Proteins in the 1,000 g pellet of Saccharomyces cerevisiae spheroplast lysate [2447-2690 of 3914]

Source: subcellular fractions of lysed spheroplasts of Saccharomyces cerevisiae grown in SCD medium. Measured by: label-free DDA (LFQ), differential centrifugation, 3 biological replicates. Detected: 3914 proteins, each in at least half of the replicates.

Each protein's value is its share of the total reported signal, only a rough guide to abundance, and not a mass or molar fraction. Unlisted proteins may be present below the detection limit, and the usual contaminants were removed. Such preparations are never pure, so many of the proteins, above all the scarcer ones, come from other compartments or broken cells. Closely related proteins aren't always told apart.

rank	gene	accession	description	amount (ppm)	seen_in
2447	TGL4	P36165	Triacylglycerol lipase 4	31	3/3
2448	NUT1	P53114	Mediator of RNA polymerase II transcription subunit 5	31	3/3
2449	RGD1	P38339	RHO GTPase-activating protein RGD1	31	3/3
2450	TRM2	P33753	tRNA (uracil(54)-C(5))-methyltransferase	31	3/3
2451	KOG1	P38873	Target of rapamycin complex 1 subunit KOG1	31	3/3
2452	MSR1	P38714	Arginine--tRNA ligase, mitochondrial	31	3/3
2453	HER1	Q12276	HMG2-induced ER-remodeling protein 1	31	3/3
2454	QRI7	P43122	tRNA N6-adenosine threonylcarbamoyltransferase, mitochondrial	31	3/3
2455	HER2	Q03557	Glutamyl-tRNA(Gln) amidotransferase subunit A, mitochondrial	31	3/3
2456	RNH70	P53331	RNA exonuclease 1	31	3/3
2457	BUD2	P33314	Inhibitory regulator protein BUD2/CLA2	31	3/3
2458	SKI2	P35207	Antiviral helicase SKI2	31	3/3
2459	RRP46	P53256	Exosome complex component RRP46	31	3/3
2460	SIF2	P38262	SIR4-interacting protein SIF2	31	3/3
2461	SCY1	P53009	Protein kinase-like protein SCY1	31	3/3
2462	COX10	P21592	Protoheme IX farnesyltransferase, mitochondrial	31	3/3
2463	SKI3	P17883	Superkiller protein 3	31	3/3
2464	ODC1	Q03028	Mitochondrial 2-oxodicarboxylate carrier 1	31	3/3
2465	MNL1	P38888	ER degradation-enhancing alpha-mannosidase-like protein 1	31	3/3
2466	NHA1	Q99271	Na(+)/H(+) antiporter	31	3/3
2467	RRG8	Q06109	Required for respiratory growth protein 8, mitochondrial	31	3/3
2468	TAO3	P40468	Cell morphogenesis protein PAG1	31	3/3
2469	MED4	Q12343	Mediator of RNA polymerase II transcription subunit 4	31	3/3
2470	SEC59	P20048	Dolichol kinase	31	3/3
2471	ARL3	Q02804	ADP-ribosylation factor-like protein 3	31	3/3
2472	PDH1	Q12428	Probable 2-methylcitrate dehydratase	30	3/3
2473	OPY1	P38271	Pleckstrin homology domain protein OPY1	30	3/3
2474	MSE1	P48525	Glutamate--tRNA ligase, mitochondrial	30	3/3
2475	EOS1	P53938	N-glycosylation protein EOS1	30	3/3
2476	YPK2	P18961	Serine/threonine-protein kinase YPK2/YKR2	30	3/3
2477	MGA2	P40578	Protein MGA2	30	3/3
2478	URE2	P23202	Transcriptional regulator URE2	30	3/3
2479	MET22	P32179	3'(2'),5'-bisphosphate nucleotidase	30	3/3
2480	BOL2	P53082	BolA-like protein 2	30	3/3
2481	YHL017W	P38745	Uncharacterized membrane protein YHL071W	30	3/3
2482	CYC7	P00045	Cytochrome c isoform 2	30	2/3
2483	PAC10	P48363	Prefoldin subunit 3	30	3/3
2484	YMR027W	Q04371	Damage-control phosphatase YMR027W	30	3/3
2485	GIM4	P40005	Prefoldin subunit 2	30	3/3
2486	EUC1	Q04461	Transcription factor-like protein EUC1	30	2/3
2487	CYR1	P08678	Adenylate cyclase	30	3/3
2488	PUS1	Q12211	tRNA pseudouridine synthase 1	30	3/3
2489	PKP2	P53170	[Pyruvate dehydrogenase (acetyl-transferring)] kinase 2, mitochondrial	30	3/3
2490	EAF3	Q12432	Chromatin modification-related protein EAF3	30	3/3
2491	DOT5	P40553	Peroxiredoxin DOT5	30	3/3
2492	NKP1	Q12493	Inner kinetochore subunit NKP1	30	3/3
2493	WHI4	Q07655	Protein WHI4	30	3/3
2494	PKC1	P24583	Protein kinase C-like 1	29	3/3
2495	ADH4	P10127	Alcohol dehydrogenase 4	29	3/3
2496	DFG10	P40526	Polyprenal reductase	29	3/3
2497	RPL15B	P54780	Large ribosomal subunit protein eL15B	29	3/3
2498	JIP5	Q06214	WD repeat-containing protein JIP5	29	3/3
2499	ITC1	P53125	Imitation switch two complex protein 1	29	3/3
2500	NGR1	P32831	Negative growth regulatory protein NGR1	29	3/3
2501	MSH6	Q03834	DNA mismatch repair protein MSH6	29	3/3
2502	CTK2	P46962	CTD kinase subunit beta	29	3/3
2503	NGG1	P32494	SAGA complex subunit NGG1	29	3/3
2504	MED1	Q12321	Mediator of RNA polymerase II transcription subunit 1	29	3/3
2505	ASF1	P32447	Histone chaperone ASF1	29	3/3
2506	CNE1	P27825	Calnexin homolog	29	3/3
2507	VPS33	P20795	Vacuolar protein sorting-associated protein 33	29	3/3
2508	BST1	P43571	GPI inositol-deacylase	29	3/3
2509	SMB1	P40018	Small nuclear ribonucleoprotein-associated protein B	29	3/3
2510	PEX15	Q08215	Peroxisomal membrane protein PEX15	29	3/3
2511	PSR2	Q07949	Probable phosphatase PSR2	29	3/3
2512	SUA7	P29055	Transcription initiation factor IIB	29	3/3
2513	ADA2	Q02336	SAGA complex subunit ADA2	29	3/3
2514	CFT2	Q12102	Cleavage factor two protein 2	29	3/3
2515	YTA6	P40328	Probable 26S proteasome subunit YTA6	29	3/3
2516	DPH1	P40487	2-(3-amino-3-carboxypropyl)histidine synthase subunit 1	29	3/3
2517	YPS7	Q06325	Aspartic proteinase yapsin-7	29	3/3
2518	YLR363W-A	Q3E747	Uncharacterized protein YLR363W-A	29	3/3
2519	AIM34	Q03673	Altered inheritance of mitochondria protein 34, mitochondrial	29	3/3
2520	YCR051W	P25631	Ankyrin repeat-containing protein YCR051W	29	3/3
2521	SEG2	P34250	Eisosome protein SEG2	29	3/3
2522	SCW10	Q04951	Probable family 17 glucosidase SCW10	29	3/3
2523	OCH1	P31755	Initiation-specific alpha-1,6-mannosyltransferase	29	3/3
2524	UBR1	P19812	E3 ubiquitin-protein ligase UBR1	28	3/3
2525	YHC1	Q05900	U1 small nuclear ribonucleoprotein C	28	3/3
2526	REF2	P42073	RNA end formation protein 2	28	3/3
2527	AEP2	P22136	ATPase expression protein 2, mitochondrial	28	3/3
2528	VPS60	Q03390	Vacuolar protein-sorting-associated protein 60	28	3/3
2529	RIM11	P38615	Serine/threonine-protein kinase RIM11/MSD1	28	2/3
2530	TPK3	P05986	cAMP-dependent protein kinase type 3	28	3/3
2531	YLR225C	Q05948	Uncharacterized SVF1-like protein YLR225C	28	3/3
2532	CLP1	Q08685	mRNA cleavage and polyadenylation factor CLP1	28	3/3
2533	YCR090C	P25654	UPF0587 protein YCR090C	28	3/3
2534	TRS31	Q03337	Trafficking protein particle complex subunit 31	28	3/3
2535	SLN1	P39928	Osmosensing histidine protein kinase SLN1	28	3/3
2536	GPC1	P48236	Glycerophosphocholine acyltransferase 1	28	3/3
2537	MGL2	Q03649	Monoacylglycerol lipase	28	3/3
2538	PEF1	P53238	Peflin	28	3/3
2539	XRS2	P33301	DNA repair protein XRS2	28	2/3
2540	AFG2	P32794	ATPase family gene 2 protein	28	3/3
2541	THP3	Q12049	Protein THP3	28	3/3
2542	SIT4	P20604	Serine/threonine-protein phosphatase PP1-1	28	3/3
2543	YPD1	Q07688	Phosphorelay intermediate protein YPD1	28	3/3
2544	BRF1	P29056	Transcription factor IIIB 70 kDa subunit	28	3/3
2545	SLX9	P53251	Ribosome biogenesis protein SLX9	28	3/3
2546	NMA111	P53920	Pro-apoptotic serine protease NMA111	28	3/3
2547	PEP8	P40335	Carboxypeptidase Y-deficient protein 8	28	3/3
2548	RAI1	P53063	Decapping nuclease RAI1	28	3/3
2549	GLC8	P41818	Protein GLC8	28	3/3
2550	TAF11	Q04226	Transcription initiation factor TFIID subunit 11	28	3/3
2551	CKI1	P20485	Choline kinase	28	3/3
2552	FMT1	P32785	Methionyl-tRNA formyltransferase, mitochondrial	28	3/3
2553	GTF1	P53260	Glutamyl-tRNA(Gln) amidotransferase subunit F, mitochondrial	28	3/3
2554	SPE2	P21182	S-adenosylmethionine decarboxylase proenzyme	28	3/3
2555	SIN4	P32259	Mediator of RNA polymerase II transcription subunit 16	28	3/3
2556	STE12	P13574	Protein STE12	28	3/3
2557	SCP1	Q08873	Transgelin	28	3/3
2558	TRM8	Q12009	tRNA (guanine-N(7)-)-methyltransferase	28	3/3
2559	TAN1	P53072	tRNA acetyltransferase TAN1	28	3/3
2560	BRR6	P53062	Nucleus export protein BRR6	28	3/3
2561	YOR022C	Q12204	Probable phospholipase YOR022C, mitochondrial	28	3/3
2562	MEP1/MEP3	P40260	Ammonium transporter MEP1	27	2/3
2563	OPY2	Q06810	Protein OPY2	27	3/3
2564	AXL1	P40851	Putative protease AXL1	27	3/3
2565	PDP3	Q06188	NuA3 HAT complex component PDP3	27	3/3
2566	MST28/MST27	P39552	Multicopy suppressor of SEC21 protein 28	27	3/3
2567	GEF1	P37020	Anion/proton exchange transporter GEF1	27	3/3
2568	MET18	P40469	DNA repair/transcription protein MET18/MMS19	27	3/3
2569	UBP2	Q01476	Ubiquitin carboxyl-terminal hydrolase 2	27	3/3
2570	APL2	P36000	AP-1 complex subunit beta-1	27	3/3
2571	TFB1	P32776	General transcription and DNA repair factor IIH subunit TFB1	27	3/3
2572	NRK1	P53915	Nicotinamide riboside kinase	27	3/3
2573	YNL095C	P53932	Uncharacterized transporter YNL095C	27	3/3
2574	MTC3	P53077	Maintenance of telomere capping protein 3, mitochondrial	27	3/3
2575	YKR018C	P36114	IML2-like protein YKR018C	27	3/3
2576	PAP2	P53632	Poly(A) RNA polymerase protein 2	27	3/3
2577	NUT2	Q06213	Mediator of RNA polymerase II transcription subunit 10	27	3/3
2578	ECO1	P43605	N-acetyltransferase ECO1	27	3/3
2579	DBF2	P22204	Cell cycle protein kinase DBF2	27	3/3
2580	NPP1	P25353	Ectonucleotide pyrophosphatase/phosphodiesterase 1	27	3/3
2581	TFB5	Q3E7C1	General transcription and DNA repair factor IIH subunit TFB5	27	3/3
2582	HFI1	Q12060	SAGA complex subunit HFI1	27	3/3
2583	TRM44	Q02648	tRNA (uracil-O(2)-)-methyltransferase	27	3/3
2584	ENT5	Q03769	Epsin-5	27	3/3
2585	CUZ1	P53899	CDC48-associated ubiquitin-like/zinc finger protein 1	27	3/3
2586	YNL058C	P53947	Vacuolar membrane protein YNL058C	27	3/3
2587	ARF2	P19146	ADP-ribosylation factor 2	27	3/3
2588	NUD1	P32336	Protein NUD1	27	3/3
2589	HOS3	Q02959	Histone deacetylase HOS3	27	3/3
2590	PRP24	P49960	U4/U6 snRNA-associated-splicing factor PRP24	27	2/3
2591	MUP1	P50276	High-affinity methionine permease	27	3/3
2592	NVJ1	P38881	Nucleus-vacuole junction protein 1	27	3/3
2593	KSS1	P14681	Mitogen-activated protein kinase KSS1	27	3/3
2594	QRI1	P43123	UDP-N-acetylglucosamine pyrophosphorylase	27	3/3
2595	GRE3	P38715	NADPH-dependent aldose reductase GRE3	27	3/3
2596	APL4	Q12028	AP-1 complex subunit gamma-1	27	3/3
2597	YPL162C	Q12042	Vacuolar membrane protein YPL162C	27	3/3
2598	YNL108C	P53929	Uncharacterized protein YNL108C	27	3/3
2599	YMR074C	Q04773	Uncharacterized protein YMR074C	27	3/3
2600	OPT1	P40897	Oligopeptide transporter 1	27	3/3
2601	PAN6	P40459	Pantoate--beta-alanine ligase	26	3/3
2602	SRB6	P32570	Mediator of RNA polymerase II transcription subunit 22	26	3/3
2603	GUP1	P53154	Membrane-bound O-acyltransferase GUP1	26	3/3
2604	IOC4	Q04213	ISWI one complex protein 4	26	3/3
2605	BET3	P36149	Trafficking protein particle complex subunit BET3	26	3/3
2606	NSL1	Q12143	Kinetochore-associated protein NSL1	26	3/3
2607	HSL7	P38274	Protein arginine N-methyltransferase HSL7	26	3/3
2608	RTF1	P53064	RNA polymerase-associated protein RTF1	26	3/3
2609	FTH1	P38310	Iron transporter FTH1	26	3/3
2610	GEA1	P47102	ARF guanine-nucleotide exchange factor 1	26	3/3
2611	BUD3	P25558	Bud site selection protein 3	26	3/3
2612	RPC25	P35718	DNA-directed RNA polymerase III subunit RPC8	26	3/3
2613	TFC7	Q12415	Transcription factor tau 55 kDa subunit	26	3/3
2614	NAM8	Q00539	Protein NAM8	26	3/3
2615	HEM25	Q07534	Mitochondrial glycine transporter	26	3/3
2616	BRL1	P38770	Nucleus export protein BRL1	26	3/3
2617	MTG2	P38860	GTPase MTG2, mitochondrial	26	3/3
2618	MSL5	Q12186	Branchpoint-bridging protein	26	3/3
2619	VPS15	P22219	Serine/threonine-protein kinase VPS15	26	3/3
2620	ECM29	P38737	Proteasome component ECM29	26	3/3
2621	SKI8	Q02793	Antiviral protein SKI8	26	3/3
2622	GTS1	P40956	Protein GTS1	26	3/3
2623	MPS3	P47069	Spindle pole body assembly component MPS3	26	3/3
2624	RTT10	Q08924	tRNA (34-2'-O)-methyltransferase regulator RTT10	26	3/3
2625	AIM29	P36154	Altered inheritance rate of mitochondria protein 29	26	3/3
2626	BPL1	P48445	Biotin--protein ligase	26	3/3
2627	TRM7	P38238	tRNA (cytidine(32)/guanosine(34)-2'-O)-methyltransferase	26	3/3
2628	SAC7	P17121	GTPase-activating protein SAC7	26	3/3
2629	YAP1	P19880	AP-1-like transcription factor YAP1	26	3/3
2630	TFG2	P41896	Transcription initiation factor IIF subunit beta	26	3/3
2631	POL1	P13382	DNA polymerase alpha catalytic subunit A	26	3/3
2632	HUL5	P53119	E3 ubiquitin-protein ligase HUL5	26	3/3
2633	SKO1	Q02100	CRE-binding bZIP protein SKO1	26	3/3
2634	PBA1	Q05778	Proteasome chaperone 1	25	3/3
2635	TLG1	Q03322	t-SNARE affecting a late Golgi compartment protein 1	25	3/3
2636	ARL1	P38116	ADP-ribosylation factor-like protein 1	25	3/3
2637	SAL1	D6W196	Truncated non-functional calcium-binding mitochondrial carrier SAL1-1	25	3/3
2638	GIP3	Q03016	GLC7-interacting protein 3	25	3/3
2639	MON2	P48563	Protein MON2	25	3/3
2640	RHO4	Q00246	GTP-binding protein RHO4	25	3/3
2641	GCR2	Q01722	Glycolytic genes transcriptional activator GCR2	25	3/3
2642	RRP36	Q12481	rRNA biogenesis protein RRP36	25	3/3
2643	ATX1	P38636	Copper chaperone ATX1	25	3/3
2644	RBS1	Q05672	RNA-binding suppressor of PAS kinase protein 1	25	3/3
2645	HPA3	P39979	D-amino-acid N-acetyltransferase HPA3	25	3/3
2646	MSC2	Q03455	Probable zinc transporter MSC2	25	3/3
2647	YDR115W	Q04598	Large ribosomal subunit protein bL34m	25	3/3
2648	YMR130W	Q04223	Uncharacterized protein YMR130W	25	3/3
2649	SRB7	P47822	Mediator of RNA polymerase II transcription subunit 21	25	3/3
2650	PDR12	Q02785	ATP-dependent permease PDR12	25	3/3
2651	SNF5	P18480	SWI/SNF chromatin-remodeling complex subunit SNF5	25	3/3
2652	SRO7	Q12038	Lethal(2) giant larvae protein homolog SRO7	25	3/3
2653	GPI12	P23797	N-acetylglucosaminyl-phosphatidylinositol de-N-acetylase	25	3/3
2654	RIT1	P23796	tRNA A64-2'-O-ribosylphosphate transferase	25	2/3
2655	VPS30	Q02948	Vacuolar protein sorting-associated protein 30	25	3/3
2656	MMP1	Q12372	S-methylmethionine permease 1	25	3/3
2657	BIK1	P11709	Nuclear fusion protein BIK1	25	3/3
2658	MRX4	Q12467	MIOREX complex component 4	25	3/3
2659	PMT5	P52867	Dolichyl-phosphate-mannose--protein mannosyltransferase 5	25	3/3
2660	ULP1	Q02724	Ubiquitin-like-specific protease 1	25	3/3
2661	ATG19	P35193	Autophagy-related protein 19	25	3/3
2662	PBY1	P38254	Probable tubulin--tyrosine ligase PBY1	25	3/3
2663	BEM3	P32873	GTPase-activating protein BEM3	25	3/3
2664	MNL2	Q12205	Putative endoplasmic reticulum mannosidase MNL2	25	3/3
2665	TFA2	P36145	Transcription initiation factor IIE subunit beta	25	3/3
2666	SUV3	P32580	ATP-dependent RNA helicase SUV3, mitochondrial	25	3/3
2667	BIG1	P38813	Protein BIG1	25	3/3
2668	AIM2	P39721	Protein AIM2	25	3/3
2669	FPK1	P53739	Flippase kinase 1	25	3/3
2670	GIS4	Q04233	Protein GIS4	25	3/3
2671	MRX8	Q05473	MIOREX complex component 8	25	3/3
2672	PEX29	Q03370	Peroxisomal membrane protein PEX29	25	3/3
2673	CIN8	P27895	Kinesin-like protein CIN8	25	2/3
2674	MSS2	P40990	Protein MSS2, mitochondrial	25	3/3
2675	MTR3	P48240	Exosome complex component MTR3	24	3/3
2676	NPC2	Q12408	Phosphatidylglycerol/phosphatidylinositol transfer protein	24	3/3
2677	ZRT2	Q12436	Zinc-regulated transporter 2	24	3/3
2678	PNP1	Q05788	Purine nucleoside phosphorylase	24	3/3
2679	RCO1	Q04779	Transcriptional regulatory protein RCO1	24	3/3
2680	YBR085C-A	O43137	Uncharacterized protein YBR085C-A	24	3/3
2681	THP2	O13539	THO complex subunit THP2	24	3/3
2682	GWT1	P47026	GPI-anchored wall transfer protein 1	24	3/3
2683	CNS1	P33313	Hsp70/Hsp90 co-chaperone CNS1	24	3/3
2684	PPS1	P38148	Dual specificity protein phosphatase PPS1	24	2/3
2685	NUF2	P33895	Kinetochore protein NUF2	24	3/3
2686	CSM1	P25651	Monopolin complex subunit CSM1	24	3/3
2687	GPI14	P47088	GPI mannosyltransferase 1	24	3/3
2688	YLR283W	Q05867	Uncharacterized protein YLR283W, mitochondrial	24	3/3
2689	BZZ1	P38822	Protein BZZ1	24	3/3
2690	CBP1	P07252	Cytochrome B pre-mRNA-processing protein 1	24	3/3